PNO1 – RNA-binding protein PNO1 in Bos taurus

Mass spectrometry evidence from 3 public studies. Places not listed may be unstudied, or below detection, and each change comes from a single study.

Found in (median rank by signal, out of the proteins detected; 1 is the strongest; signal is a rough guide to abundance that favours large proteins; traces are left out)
  myoblasts [rank 320 of 4800 (1 study)]
  MDBK cells (Bos taurus with Caprine alphaherpesvirus 1) [rank 2200 of 3100 (1 study)]

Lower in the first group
  conventional differentiation medium vs undifferentiated myoblasts in myoblast medium [primary bovine myoblast lines derived from skeletal muscle and expanded in culture]: 3-fold (n=2)

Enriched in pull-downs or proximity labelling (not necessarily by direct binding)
  anti-alpha4s pull-down vs OX8 control antibody pull-down [immunoprecipitates from bovine testis]: 17-fold (n=4)